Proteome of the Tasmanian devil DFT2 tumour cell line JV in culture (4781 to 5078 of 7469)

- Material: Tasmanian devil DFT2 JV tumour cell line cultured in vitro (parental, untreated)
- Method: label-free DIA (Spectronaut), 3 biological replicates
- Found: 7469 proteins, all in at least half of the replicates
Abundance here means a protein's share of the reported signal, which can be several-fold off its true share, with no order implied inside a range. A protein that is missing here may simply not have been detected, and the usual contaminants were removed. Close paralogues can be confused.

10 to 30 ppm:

| gene name | description |
| --- | --- |
| A0A7N4NS64 | Methylated-DNA-[protein]-cysteine S-methyltransferase DNA binding domain-containing protein |
| A0A7N4NTW2 | MICAL like 1 |
| A0A7N4NUE2 | LYR motif-containing protein 9 |
| A0A7N4NXP7 | Exoribonuclease phosphorolytic domain-containing protein |
| A0A7N4P054 | Nudix hydrolase domain-containing protein |
| A0A7N4P1N5 | Small integral membrane protein 12 |
| A0A7N4P6M3 | Epiplakin 1 |
| A0A7N4P8P5 | LDL receptor related protein 8 |
| A0A7N4PB08 | Ig-like domain-containing protein |
| A0A7N4PBM8 | Uncharacterized protein |
| A0A7N4PLM1 | TSC22 domain family member 2 |
| A0A7N4PNM4 | Cytochrome c oxidase assembly factor COX14 |
| ABCA9 | ABC transporter domain-containing protein |
| ABCC1 | ABC-type glutathione-S-conjugate transporter |
| ABHD6 | Abhydrolase domain containing 6, acylglycerol lipase |
| ABRAXAS1 | BRCA1-A complex subunit Abraxas 1 |
| ADAM9 | ADAM metallopeptidase domain 9 |
| ADGRL2 | Adhesion G protein-coupled receptor L2 |
| AGTPBP1 | tubulin-glutamate carboxypeptidase |
| AIDA | Axin interactor, dorsalization associated |
| AKAP11 | A-kinase anchoring protein 11 |
| ANAPC15 | Anaphase promoting complex subunit 15 |
| ANAPC5 | Anaphase-promoting complex subunit 5 |
| ANKRD40 | Ankyrin repeat domain 40 |
| AP4S1 | AP complex subunit sigma |
| APBB1 | Amyloid beta precursor protein binding family B member 1 |
| APTX | Aprataxin |
| ARIH2 | RBR-type E3 ubiquitin transferase |
| ARMC10 | Armadillo repeat-containing domain-containing protein |
| ARNT | Aryl hydrocarbon receptor nuclear translocator |
| ASAP1 | ArfGAP with SH3 domain, ankyrin repeat and PH domain 1 |
| ASRGL1 | Isoaspartyl peptidase/L-asparaginase |
| ATXN10 | Ataxin-10 |
| BCAP29 | B-cell receptor-associated protein |
| BFAR | Bifunctional apoptosis regulator |
| BLOC1S1 | Biogenesis of lysosome-related organelles complex 1 subunit 1 |
| BOLA3 | BolA family member 3 |
| BRWD1 | Bromo domain-containing protein |
| C1GALT1 | Glycoprotein-N-acetylgalactosamine 3-beta-galactosyltransferase 1 |
| C1H18orf32 | CR032 protein |
| CAND2 | Cullin associated and neddylation dissociated 2 (putative) |
| CCDC106 | Coiled-coil domain containing 106 |
| CCDC134 | Coiled-coil domain containing 134 |
| CCNL2 | Cyclin L2 |
| CD81 | CD81 molecule |
| CD99 | CD99 molecule (Xg blood group) |
| CDK5RAP2 | Uncharacterized protein |
| CDKN1A | Cyclin dependent kinase inhibitor 1A |
| CERS6 | Ceramide synthase 6 |
| CETN3 | Centrin 3 |
| CFAP298 | Cilia and flagella associated protein 298 |
| CGNL1 | Cingulin like 1 |
| CHD8 | Chromodomain-helicase-DNA-binding protein 8 |
| CHSY1 | Hexosyltransferase |
| CIAO2A | Cytosolic iron-sulfur assembly component 2A |
| CNOT11 | CCR4-NOT transcription complex subunit 11 |
| COL16A1 | Collagen type XVI alpha 1 chain |
| COL5A3 | Fibrillar collagen NC1 domain-containing protein |
| CPEB2 | Cytoplasmic polyadenylation element binding protein 2 |
| CRBN | Protein cereblon |
| CRTC2 | CREB regulated transcription coactivator 2 |
| CRYL1 | Crystallin lambda 1 |
| CWF19L1 | CWF19 like cell cycle control factor 1 |
| DAB2IP | DAB2 interacting protein |
| DAPK3 | Death associated protein kinase 3 |
| DDB2 | DNA damage-binding protein 2 |
| DENND6A | DENN domain containing 6A |
| DESI2 | Desumoylating isopeptidase 2 |
| DFFA | DNA fragmentation factor subunit alpha |
| DIMT1 | rRNA adenine N(6)-methyltransferase |
| DMAC2L | Distal membrane arm assembly component 2 like |
| DMAP1 | DNA methyltransferase 1 associated protein 1 |
| DNAL1 | Acyl-CoA thioester hydrolase/bile acid-CoA amino acid N-acetyltransferase domain-containing protein |
| DSCC1 | Sister chromatid cohesion protein DCC1 |
| DUSP23 | Dual specificity phosphatase 23 |
| DYRK1A | dual-specificity kinase |
| EFCAB14 | EF-hand calcium binding domain 14 |
| EGFLAM | EGF like, fibronectin type III and laminin G domains |
| EMSY | Uncharacterized protein |
| ENPP4 | Ectonucleotide pyrophosphatase/phosphodiesterase 4 |
| ERLIN1 | Erlin |
| EVA1B | Eva-1 homolog B |
| FADD | FAS-associated death domain protein |
| FAIM | Fas apoptotic inhibitory molecule |
| FAM117B | Family with sequence similarity 117 member B |
| FAM171A1 | Family with sequence similarity 171 member A1 |
| FAM172A | Family with sequence similarity 172 member A |
| FAM177A1 | Family with sequence similarity 177 member A1 |
| FANCD2 | FA complementation group D2 |
| FCSK | Fucose kinase |
| FILIP1 | Filamin A interacting protein 1 |
| FLCN | Folliculin |
| FOXD3 | Forkhead box protein D3 |
| FZD2 | Frizzled-2 |
| G3VY31 | Chloride intracellular channel protein |
| G6PC3 | Glucose-6-phosphatase |
| GAS1 | Growth arrest specific 1 |
| GCSH | Glycine cleavage system H protein |
| GDAP2 | Ganglioside induced differentiation associated protein 2 |
| GFM2 | Ribosome-releasing factor 2, mitochondrial |
| GFOD2 | Glucose-fructose oxidoreductase domain containing 2 |
| GIGYF1 | GRB10 interacting GYF protein 1 |
| GLMN | Glomulin, FKBP associated protein |
| GTF3C1 | General transcription factor IIIC subunit 1 |
| GTF3C2 | General transcription factor IIIC subunit 2 |
| HABP4 | Hyaluronan binding protein 4 |
| HARS2 | histidine--tRNA ligase |
| HDAC5 | Histone deacetylase |
| HDDC2 | 5'-deoxynucleotidase HDDC2 |
| HEATR5B | HEAT repeat containing 5B |
| HERC2 | HECT-type E3 ubiquitin transferase |
| HOGA1 | 4-hydroxy-2-oxoglutarate aldolase, mitochondrial |
| HYAL2 | Hyaluronidase |
| IAH1 | Isoamyl acetate-hydrolyzing esterase 1 homolog |
| IFT22 | Intraflagellar transport 22 |
| IL34 | Interleukin 34 |
| INTS15 | Uncharacterized protein |
| ISG20L2 | Exonuclease domain-containing protein |
| JUND | JunD proto-oncogene, AP-1 transcription factor subunit |
| KCNA1 | Potassium voltage-gated channel subfamily A member 1 |
| KCNN4 | Potassium calcium-activated channel subfamily N member 4 |
| KHK | Ketohexokinase |
| KIAA0319L | KIAA0319 like |
| KIAA1217 | KIAA1217 |
| KIF3B | Kinesin-like protein |
| LATS1 | Large tumor suppressor kinase 1 |
| LOC100913235 | 2-iminobutanoate/2-iminopropanoate deaminase |
| LOC100915258 | Golgi pH regulator |
| LOC100916475 | NF-kappa-B-activating protein C-terminal domain-containing protein |
| LOC100920717 | Nucleoporin NSP1-like C-terminal domain-containing protein |
| LOC100922210 | PID domain-containing protein |
| LOC100927276 | Lys-63-specific deubiquitinase |
| LOC100927947 | Ig-like domain-containing protein |
| LOC100932448 | ABC transporter domain-containing protein |
| LOC100933650 | IRF tryptophan pentad repeat domain-containing protein |
| LOC100935211 | Golgi integral membrane protein 4 |
| LOC111718933 | Uncharacterized protein |
| LOC116422892 | SUZ-C domain-containing protein |
| LRRC20 | Leucine rich repeat containing 20 |
| LUM | Lumican |
| MAD1L1 | Mitotic arrest deficient 1 like 1 |
| MAN1B1 | alpha-1,2-Mannosidase |
| MAP4K5 | Mitogen-activated protein kinase kinase kinase kinase 5 |
| MED6 | Mediator of RNA polymerase II transcription subunit 6 |
| MEF2C | Myocyte enhancer factor 2C |
| MFSD10 | Major facilitator superfamily (MFS) profile domain-containing protein |
| MID1 | RING-type E3 ubiquitin transferase |
| MIDEAS | Mitotic deacetylase associated SANT domain protein |
| MIGA2 | Mitoguardin 2 |
| MINDY1 | Ubiquitin carboxyl-terminal hydrolase |
| MKRN2 | RING-type E3 ubiquitin transferase |
| MLYCD | Malonyl-CoA decarboxylase |
| MPC1 | Mitochondrial pyruvate carrier |
| MPND | MPN domain containing |
| MRPL51 | Large ribosomal subunit protein mL51 |
| MTM1 | Phosphatidylinositol-3,5-bisphosphate 3-phosphatase |
| MTO1 | Protein MTO1 homolog, mitochondrial |
| MTRES1 | Mitochondrial transcription rescue factor 1 |
| MTTP | Microsomal triglyceride transfer protein large subunit |
| MUL1 | RING-type E3 ubiquitin transferase |
| MZT2B | Mitotic spindle organizing protein 2B |
| NCOA7 | Nuclear receptor coactivator 7 |
| NDEL1 | NudE neurodevelopment protein 1 like 1 |
| NDFIP1 | Nedd4 family interacting protein 1 |
| NEDD4 | HECT-type E3 ubiquitin transferase |
| NFATC1 | Nuclear factor of activated T cells 1 |
| NGDN | Neuroguidin |
| OCRL | phosphoinositide 5-phosphatase |
| OGFOD2 | 2-oxoglutarate and iron dependent oxygenase domain containing 2 |
| OGFR | Opioid growth factor receptor (OGFr) conserved domain-containing protein |
| OLFML2A | Olfactomedin like 2A |
| OSBPL1A | Oxysterol-binding protein |
| OSBPL5 | Oxysterol-binding protein |
| PABIR2 | PABIR family member 2 |
| PAK4 | non-specific serine/threonine protein kinase |
| PAQR4 | Progestin and adipoQ receptor family member 4 |
| PARP3 | Poly [ADP-ribose] polymerase |
| PBX1 | PBX homeobox 1 |
| PCMTD1 | Protein-L-isoaspartate (D-aspartate) O-methyltransferase domain containing 1 |
| PDCL | Phosducin like |
| PDZD8 | PDZ domain containing 8 |
| PFDN5 | Prefoldin subunit 5 |
| PGPEP1 | Pyroglutamyl-peptidase I |
| PHAX | Phosphorylated adapter RNA export protein |
| PHC3 | Polyhomeotic homolog 3 |
| PHLPP2 | PH domain and leucine rich repeat protein phosphatase 2 |
| PLCB4 | 1-phosphatidylinositol 4,5-bisphosphate phosphodiesterase |
| PLCD1 | Phosphoinositide phospholipase C |
| PLEKHA1 | Pleckstrin homology domain containing A1 |
| PLEKHG4B | Pleckstrin homology and RhoGEF domain containing G4B |
| PMEPA1 | Prostate transmembrane protein, androgen induced 1 |
| PORCN | Porcupine O-acyltransferase |
| POSTN | Periostin |
| PPP6R1 | Protein phosphatase 6 regulatory subunit 1 |
| PRKCI | Protein kinase C iota type |
| PSMG4 | Proteasome assembly chaperone 4 |
| PTCD1 | Pentatricopeptide repeat domain 1 |
| PTP4A1 | Protein tyrosine phosphatase 4A1 |
| PTPMT1 | Protein tyrosine phosphatase mitochondrial 1 |
| PTPN6 | Tyrosine-protein phosphatase non-receptor type |
| PXDC1 | PX domain containing 1 |
| PXMP4 | Peroxisomal membrane protein 4 |
| RAB24 | RAB24, member RAS oncogene family |
| RAB30 | RAB30, member RAS oncogene family |
| RAB33B | RAB33B, member RAS oncogene family |
| RAB3D | Ras-related protein Rab-3 |
| RAB9A | RAB9A, member RAS oncogene family |
| RALBP1 | RalA binding protein 1 |
| RANBP10 | RAN binding protein 10 |
| RAPGEF2 | Rap guanine nucleotide exchange factor 2 |
| RAPH1 | Ras association (RalGDS/AF-6) and pleckstrin homology domains 1 |
| RASA2 | RAS p21 protein activator 2 |
| RBM24 | RNA binding motif protein 24 |
| RDH12 | Retinol dehydrogenase 12 |
| RENBP | N-acylglucosamine 2-epimerase |
| RGP1 | RGP1 homolog, RAB6A GEF complex partner 1 |
| RGS14 | Regulator of G protein signaling 14 |
| RIC1 | Protein RIC1 homolog |
| RIMOC1 | RAB7A interacting MON1-CCZ1 complex subunit 1 |
| RIOK2 | non-specific serine/threonine protein kinase |
| RNF167 | RING-type E3 ubiquitin transferase |
| RNF40 | E3 ubiquitin protein ligase |
| S1PR2 | Sphingosine-1-phosphate receptor 2 |
| SEMA4C | Semaphorin 4C |
| SEPSECS | O-phosphoseryl-tRNA(Sec) selenium transferase |
| SESTD1 | SEC14 and spectrin domain containing 1 |
| SFSWAP | Splicing factor SWAP |
| SHF | Src homology 2 domain containing F |
| SIPA1L2 | Signal induced proliferation associated 1 like 2 |
| SLBP | Stem-loop binding protein |
| SLC17A5 | Solute carrier family 17 member 5 |
| SLC25A19 | Solute carrier family 25 member 19 |
| SLC25A33 | Solute carrier family 25 member 33 |
| SLC30A5 | Zinc transporter |
| SLC38A10 | Solute carrier family 38 member 10 |
| SLC39A14 | Solute carrier family 39 member 14 |
| SLC44A2 | Choline transporter-like protein |
| SNX33 | Sorting nexin |
| SOGA1 | Suppressor of glucose, autophagy associated 1 |
| SORT1 | Sortilin 1 |
| SOS1 | SOS Ras/Rac guanine nucleotide exchange factor 1 |
| SPIN1 | Spindlin 1 |
| ST7 | Suppression of tumorigenicity 7 |
| STARD3 | StAR related lipid transfer domain containing 3 |
| STXBP4 | Syntaxin binding protein 4 |
| SUMF1 | Sulfatase modifying factor 1 |
| SYF2 | Pre-mRNA-splicing factor SYF2 |
| TAP2 | ABC-type antigen peptide transporter |
| TBC1D1 | TBC1 domain family member 1 |
| TBPL1 | TATA box-binding protein-like 1 |
| TBX2 | T-box transcription factor 2 |
| TCIM | Transcriptional and immune response regulator |
| TCTN1 | Tectonic family member 1 |
| TDRD1 | Tudor domain containing 1 |
| TEC | Tyrosine-protein kinase |
| TEX2 | SMP-LTD domain-containing protein |
| TGFBRAP1 | Transforming growth factor beta receptor associated protein 1 |
| TIGAR | TP53 induced glycolysis regulatory phosphatase |
| TIMM21 | Mitochondrial import inner membrane translocase subunit Tim21 |
| TMED8 | Transmembrane p24 trafficking protein family member 8 |
| TMEM135 | Transmembrane protein 135 |
| TMEM259 | Transmembrane protein 259 |
| TMEM67 | Transmembrane protein 67 |
| TPST1 | Protein-tyrosine sulfotransferase |
| TRAF2 | TNF receptor-associated factor |
| TRAF5 | TNF receptor-associated factor |
| TRIM47 | Tripartite motif containing 47 |
| TRIP10 | Thyroid hormone receptor interactor 10 |
| TRIP11 | Thyroid hormone receptor interactor 11 |
| TSC1 | TSC complex subunit 1 |
| TTC21B | Tetratricopeptide repeat domain 21B |
| TTC28 | Tetratricopeptide repeat domain 28 |
| TTC39C | Tetratricopeptide repeat domain 39C |
| TUT1 | polynucleotide adenylyltransferase |
| TYMS | Thymidylate synthase |
| UBE2G1 | Ubiquitin conjugating enzyme E2 G1 |
| UBE2J2 | Ubiquitin conjugating enzyme E2 J2 |
| UBP1 | Grh/CP2 DB domain-containing protein |
| USF2 | Upstream transcription factor 2, c-fos interacting |
| USP34 | Ubiquitin specific peptidase 34 |
| USP36 | Ubiquitin specific peptidase 36 |
| VIRMA | Vir like m6A methyltransferase associated |
| VMP1 | Vacuole membrane protein 1 |
| VPS26C | VPS26 endosomal protein sorting factor C |
| WDR19 | WD repeat domain 19 |
| WDR47 | WD repeat domain 47 |
| XPO6 | Exportin 6 |
| YRDC | Threonylcarbamoyl-AMP synthase |
| YTHDC2 | RNA helicase |
| ZC3H4 | Zinc finger CCCH-type containing 4 |
| ZDHHC3 | Palmitoyltransferase |
| ZFTRAF1 | Zinc finger TRAF-type containing 1 |
| ZNF22 | C2H2-type domain-containing protein |
| ZNF316 | Zinc finger protein 316 |
| ZNF346 | Zinc finger protein 346 |
| ZNF462 | Zinc finger protein 462 |
| ZNF532 | Zinc finger protein 532 |
| ZNF740 | Zinc finger protein 740 |